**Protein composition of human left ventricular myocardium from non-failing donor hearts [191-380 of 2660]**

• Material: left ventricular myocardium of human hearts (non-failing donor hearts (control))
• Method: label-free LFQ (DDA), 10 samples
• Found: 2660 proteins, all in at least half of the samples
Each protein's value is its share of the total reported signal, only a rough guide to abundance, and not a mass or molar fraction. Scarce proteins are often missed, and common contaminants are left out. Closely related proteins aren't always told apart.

• PGM1, Phosphoglucomutase-1 — 750 ppm
• HRC, Sarcoplasmic reticulum histidine-rich calcium-binding protein — 740 ppm
• TNNI3, Troponin I, cardiac muscle — 740 ppm
• CPT1B, Carnitine O-palmitoyltransferase 1, muscle isoform — 740 ppm
• ATP5MK, ATP synthase F(0) complex subunit k, mitochondrial — 730 ppm
• TXN, Thioredoxin — 710 ppm
• RAP1A, Ras-related protein Rap-1A — 710 ppm
• ADH5, Alcohol dehydrogenase class-3 — 710 ppm
• EEF1A1/EEF1A1P5, Elongation factor 1-alpha 1 — 710 ppm
• C3, Complement C3 — 700 ppm
• ANKRD2, Ankyrin repeat domain-containing protein 2 — 690 ppm
• MTX2, Metaxin-2 — 680 ppm
• PPP2R1A, Serine/threonine-protein phosphatase 2A 65 kDa regulatory subunit A alpha isoform — 680 ppm
• ATP1A2, Sodium/potassium-transporting ATPase subunit alpha-2 — 670 ppm
• ALDH6A1, Methylmalonate-semialdehyde/malonate-semialdehyde dehydrogenase [acylating], mitochondrial — 660 ppm
• ESD, S-formylglutathione hydrolase — 660 ppm
• MYL2, Myosin regulatory light chain 2, ventricular/cardiac muscle isoform — 660 ppm
• C1QBP, Complement component 1 Q subcomponent-binding protein, mitochondrial — 650 ppm
• HSPE1, 10 kDa heat shock protein, mitochondrial — 650 ppm
• NDUFA8, NADH dehydrogenase [ubiquinone] 1 alpha subcomplex subunit 8 — 650 ppm
• TUFM, Elongation factor Tu, mitochondrial — 630 ppm
• HINT1, Adenosine 5'-monophosphoramidase HINT1 — 630 ppm
• ACO1, Cytoplasmic aconitate hydratase — 630 ppm
• RNH1, Ribonuclease inhibitor — 630 ppm
• IGHG3, Immunoglobulin heavy constant gamma 3 — 630 ppm
• ADPRHL1, Inactive ADP-ribosyltransferase ARH2 — 630 ppm
• COX7A2, Cytochrome c oxidase subunit 7A2, mitochondrial — 630 ppm
• PFN1, Profilin-1 — 620 ppm
• CALM3/CALM2/CALM1, Calmodulin-3 — 610 ppm
• DYNC1H1, Cytoplasmic dynein 1 heavy chain 1 — 600 ppm
• CDH13, Cadherin-13 — 600 ppm
• HPX, Hemopexin — 600 ppm
• MT-CO1, Cytochrome c oxidase subunit 1 — 600 ppm
• COX5B, Cytochrome c oxidase subunit 5B, mitochondrial — 600 ppm
• CRYZ, Quinone oxidoreductase — 590 ppm
• PRDX1, Peroxiredoxin-1 — 590 ppm
• PRKAR1A, cAMP-dependent protein kinase type I-alpha regulatory subunit — 590 ppm
• TUBA4A, Tubulin alpha-4A chain — 590 ppm
• HIBADH, 3-hydroxyisobutyrate dehydrogenase, mitochondrial — 590 ppm
• VCL, Vinculin — 590 ppm
• PGAM1, Phosphoglycerate mutase 1 — 580 ppm
• NDRG2, Protein NDRG2 — 580 ppm
• NDUFV2, NADH dehydrogenase [ubiquinone] flavoprotein 2, mitochondrial — 580 ppm
• SDHB, Succinate dehydrogenase [ubiquinone] iron-sulfur subunit, mitochondrial — 580 ppm
• WARS1, Tryptophan--tRNA ligase, cytoplasmic — 570 ppm
• SLC25A13, Electrogenic aspartate/glutamate antiporter SLC25A13, mitochondrial — 570 ppm
• COQ9, Ubiquinone biosynthesis protein COQ9, mitochondrial — 570 ppm
• IDH3B, Isocitrate dehydrogenase [NAD] subunit beta, mitochondrial — 560 ppm
• ACADS, Short-chain specific acyl-CoA dehydrogenase, mitochondrial — 550 ppm
• PDHX, Pyruvate dehydrogenase protein X component, mitochondrial — 550 ppm
• LUM, Lumican — 540 ppm
• UBA52/RPS27A/UBB/…, Ubiquitin-ribosomal protein eL40 fusion protein — 540 ppm
• NPEPPS, Puromycin-sensitive aminopeptidase — 540 ppm
• TPP1, Tripeptidyl-peptidase 1 — 540 ppm
• ANXA1, Annexin A1 — 530 ppm
• PDIA6, Protein disulfide-isomerase A6 — 530 ppm
• IVD, Isovaleryl-CoA dehydrogenase, mitochondrial — 520 ppm
• F13A1, Coagulation factor XIII A chain — 520 ppm
• ARL6IP5, PRA1 family protein 3 — 520 ppm
• BCAT2, Branched-chain-amino-acid aminotransferase, mitochondrial — 520 ppm
• NDUFS4, NADH dehydrogenase [ubiquinone] iron-sulfur protein 4, mitochondrial — 510 ppm
• HSP90AA1, Heat shock protein HSP 90-alpha — 510 ppm
• IDH3G, Isocitrate dehydrogenase [NAD] subunit gamma, mitochondrial — 510 ppm
• MT-CO3, Cytochrome c oxidase subunit 3 — 510 ppm
• CALR, Calreticulin — 500 ppm
• BLVRB, Flavin reductase (NADPH) — 500 ppm
• MPC2, Mitochondrial pyruvate carrier 2 — 490 ppm
• BDH1, D-beta-hydroxybutyrate dehydrogenase, mitochondrial — 490 ppm
• PSMB6, Proteasome subunit beta type-6 — 490 ppm
• MACROD1, ADP-ribose glycohydrolase MACROD1 — 490 ppm
• SELENBP1, Methanethiol oxidase — 480 ppm
• ME2, NAD-dependent malic enzyme, mitochondrial — 480 ppm
• NDUFA4, Cytochrome c oxidase subunit NDUFA4 — 480 ppm
• ECI2, Enoyl-CoA delta isomerase 2 — 470 ppm
• AK4, Adenylate kinase 4, mitochondrial — 470 ppm
• FABP4, Fatty acid-binding protein, adipocyte — 470 ppm
• ARL8A, ADP-ribosylation factor-like protein 8A — 470 ppm
• YWHAZ, 14-3-3 protein zeta/delta — 460 ppm
• ACOT9, Acyl-coenzyme A thioesterase 9, mitochondrial — 460 ppm
• YWHAQ, 14-3-3 protein theta — 460 ppm
• CANX, Calnexin — 460 ppm
• ACADSB, Short/branched chain specific acyl-CoA dehydrogenase, mitochondrial — 460 ppm
• YWHAG, 14-3-3 protein gamma — 450 ppm
• ADH1B/ADH1A, All-trans-retinol dehydrogenase [NAD(+)] ADH1B — 450 ppm
• PLIN4, Perilipin-4 — 450 ppm
• ALDH7A1, Alpha-aminoadipic semialdehyde dehydrogenase — 450 ppm
• KPNB1, Importin subunit beta-1 — 450 ppm
• DSTN, Destrin — 440 ppm
• FTH1, Ferritin heavy chain — 440 ppm
• MT-ND1, NADH-ubiquinone oxidoreductase chain 1 — 440 ppm
• CRAT, Carnitine O-acetyltransferase — 440 ppm
• CP, Ceruloplasmin — 440 ppm
• FABP5, Fatty acid-binding protein 5 — 430 ppm
• CTNNB1, Catenin beta-1 — 430 ppm
• ATP1A3, Sodium/potassium-transporting ATPase subunit alpha-3 — 430 ppm
• COL6A3, Collagen alpha-3(VI) chain — 430 ppm
• HINT2, Adenosine 5'-monophosphoramidase HINT2 — 430 ppm
• DYSF, Dysferlin — 430 ppm
• CAP2, Adenylyl cyclase-associated protein 2 — 430 ppm
• CAV1, Caveolin-1 — 430 ppm
• AGK, Acylglycerol kinase, mitochondrial — 420 ppm
• GYG1, Glycogenin-1 — 420 ppm
• C4B, Complement C4-B — 420 ppm
• UQCR10, Cytochrome b-c1 complex subunit 9 — 420 ppm
• APOA1, Apolipoprotein A-I — 420 ppm
• PTGES2, Prostaglandin E synthase 2 — 410 ppm
• MTPN, Myotrophin — 410 ppm
• CAPNS1, Calpain small subunit 1 — 410 ppm
• NDUFB5, NADH dehydrogenase [ubiquinone] 1 beta subcomplex subunit 5, mitochondrial — 400 ppm
• LONP1, Lon protease homolog, mitochondrial — 400 ppm
• SCCPDH, Saccharopine dehydrogenase-like oxidoreductase — 400 ppm
• SMYD1, Histone-lysine N-methyltransferase SMYD1 — 400 ppm
• GANAB, Neutral alpha-glucosidase AB — 400 ppm
• ITGB1, Integrin beta-1 — 400 ppm
• RAB1B/RAB1C, Ras-related protein Rab-1B — 400 ppm
• PDIA3, Protein disulfide-isomerase A3 — 400 ppm
• GSTO1, Glutathione S-transferase omega-1 — 400 ppm
• P4HB, Protein disulfide-isomerase — 390 ppm
• APOOL, MICOS complex subunit MIC27 — 390 ppm
• HSP90B1, Endoplasmin — 390 ppm
• SGCB, Beta-sarcoglycan — 390 ppm
• A2M, Alpha-2-macroglobulin — 390 ppm
• UQCRH, Cytochrome b-c1 complex subunit 6, mitochondrial — 380 ppm
• ARF1/ARF3, ADP-ribosylation factor 1 — 380 ppm
• COX6C, Cytochrome c oxidase subunit 6C — 380 ppm
• ATP1B1, Sodium/potassium-transporting ATPase subunit beta-1 — 380 ppm
• LBP, Lipopolysaccharide-binding protein — 370 ppm
• COQ6, Ubiquinone biosynthesis monooxygenase COQ6, mitochondrial — 370 ppm
• PFKP, ATP-dependent 6-phosphofructokinase, platelet type — 370 ppm
• NDUFA11, NADH dehydrogenase [ubiquinone] 1 alpha subcomplex subunit 11 — 370 ppm
• FLOT1, Flotillin-1 — 370 ppm
• PCMT1, Protein-L-isoaspartate(D-aspartate) O-methyltransferase — 370 ppm
• NDUFB10, NADH dehydrogenase [ubiquinone] 1 beta subcomplex subunit 10 — 370 ppm
• MAOA, Amine oxidase [flavin-containing] A — 370 ppm
• ATP1A1, Sodium/potassium-transporting ATPase subunit alpha-1 — 360 ppm
• NIPSNAP2, Protein NipSnap homolog 2 — 360 ppm
• CA1, Carbonic anhydrase 1 — 360 ppm
• GDI1, Rab GDP dissociation inhibitor alpha — 360 ppm
• EHD2, EH domain-containing protein 2 — 360 ppm
• CLIC4, Chloride intracellular channel protein 4 — 360 ppm
• SNTA1, Alpha-1-syntrophin — 360 ppm
• AKR1A1, Aldo-keto reductase family 1 member A1 — 350 ppm
• CISD1, CDGSH iron-sulfur domain-containing protein 1 — 350 ppm
• HSD17B10, 3-hydroxyacyl-CoA dehydrogenase type-2 — 350 ppm
• IGLC3/IGLC2/IGLC6, Immunoglobulin lambda constant 3 — 350 ppm
• TLN1, Talin-1 — 350 ppm
• CYB5B, Cytochrome b5 type B — 340 ppm
• TTR, Transthyretin — 340 ppm
• ACSS1, Acetyl-coenzyme A synthetase 2-like, mitochondrial — 340 ppm
• FGG, Fibrinogen gamma chain — 340 ppm
• CRIP2, Cysteine-rich protein 2 — 340 ppm
• WDR1, WD repeat-containing protein 1 — 340 ppm
• FHL2, Four and a half LIM domains protein 2 — 340 ppm
• SLC25A5, ADP/ATP translocase 2 — 340 ppm
• PGM5, Phosphoglucomutase-like protein 5 — 340 ppm
• AFG3L2, Mitochondrial inner membrane m-AAA protease component AFG3L2 — 340 ppm
• DDOST, Dolichyl-diphosphooligosaccharide--protein glycosyltransferase 48 kDa subunit — 340 ppm
• CPT2, Carnitine O-palmitoyltransferase 2, mitochondrial — 330 ppm
• FERMT2, Fermitin family homolog 2 — 330 ppm
• PSMA2, Proteasome subunit alpha type-2 — 330 ppm
• QDPR, Dihydropteridine reductase — 330 ppm
• ADHFE1, Hydroxyacid-oxoacid transhydrogenase, mitochondrial — 330 ppm
• ISOC2, Isochorismatase domain-containing protein 2 — 330 ppm
• UBA1, Ubiquitin-like modifier-activating enzyme 1 — 320 ppm
• GSN, Gelsolin — 320 ppm
• HSPB2, Heat shock protein beta-2 — 320 ppm
• AK2, Adenylate kinase 2, mitochondrial — 320 ppm
• NDUFA6, NADH dehydrogenase [ubiquinone] 1 alpha subcomplex subunit 6 — 320 ppm
• EZR, Ezrin — 320 ppm
• NDUFA12, NADH dehydrogenase [ubiquinone] 1 alpha subcomplex subunit 12 — 320 ppm
• SAMM50, Sorting and assembly machinery component 50 homolog — 320 ppm
• COQ8A, Atypical kinase COQ8A, mitochondrial — 320 ppm
• HEBP2, Heme-binding protein 2 — 320 ppm
• PRKACB, cAMP-dependent protein kinase catalytic subunit beta — 320 ppm
• ANXA11, Annexin A11 — 320 ppm
• GBE1, 1,4-alpha-glucan-branching enzyme — 320 ppm
• RPN2, Dolichyl-diphosphooligosaccharide--protein glycosyltransferase subunit 2 — 320 ppm
• GCDH, Glutaryl-CoA dehydrogenase, mitochondrial — 320 ppm
• SH3BGR, SH3 domain-binding glutamic acid-rich protein — 320 ppm
• ECHDC3, Enoyl-CoA hydratase domain-containing protein 3, mitochondrial — 310 ppm
• LAMA2, Laminin subunit alpha-2 — 310 ppm
• DGLUCY, D-glutamate cyclase, mitochondrial — 310 ppm, detected in 9 of 10
• TUBB8, Tubulin beta-8 chain — 310 ppm
• APOBEC2, C->U-editing enzyme APOBEC-2 — 310 ppm
• OLA1, Obg-like ATPase 1 — 310 ppm
• PHPT1, 14 kDa phosphohistidine phosphatase — 310 ppm
• DYNC1I1, Cytoplasmic dynein 1 intermediate chain 1 — 300 ppm
• GCSH, Glycine cleavage system H protein, mitochondrial — 300 ppm
• ATP5ME, ATP synthase F(0) complex subunit e, mitochondrial — 300 ppm
• ISOC1, Isochorismatase domain-containing protein 1 — 300 ppm